== coaD (Phosphopantetheine adenylyltransferase) in Staphylococcus aureus ==

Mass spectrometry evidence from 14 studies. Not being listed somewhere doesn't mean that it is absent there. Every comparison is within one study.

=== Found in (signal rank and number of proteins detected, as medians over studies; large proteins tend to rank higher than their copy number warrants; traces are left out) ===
* cultured cells — rank 770 of 1500 (11 studies, middle half 660 to 840)

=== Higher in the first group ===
* Staphylococcus aureus USA300 JE2 strains grown in Mueller-Hinton broth; monensin-resistant mutant 2 vs susceptible parent strain: 1.4-fold (n=2)
* Staphylococcus aureus USA300 JE2 strains grown in Mueller-Hinton broth; monensin-resistant mutant 3 vs susceptible parent strain: 1.4-fold (n=2)
* Staphylococcus aureus USA300 JE2 strains grown in Mueller-Hinton broth; monensin-resistant mutant 4 vs susceptible parent strain: 1.4-fold (n=2)

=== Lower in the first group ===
* Staphylococcus aureus strain BPH2819 cultured cells; pooled human serum (2 h) vs RPMI 1640 medium (2 h): 2.7-fold (n=6)
* S. aureus Newman cultured in TSB; crizotinib (0.5x MIC, 2 h) vs untreated: 1.7-fold (n=3)
* ciprofloxacin-resistant Staphylococcus aureus (strain NCTC 8325 background); A549 cell infection environment vs TSB medium: 1.6-fold (n=3)
* ciprofloxacin-sensitive Staphylococcus aureus (strain NCTC 8325 background); A549 cell infection environment vs TSB medium: 1.5-fold (n=3)
* Staphylococcus aureus JE2 (MRSA) cultures grown on agar; growth in milk vs growth on BHI: 2.2-fold (n=5)
* Staphylococcus aureus JE2 (MRSA) cultures grown on agar; growth in milk vs growth on bovine serum: 1.9-fold (n=5)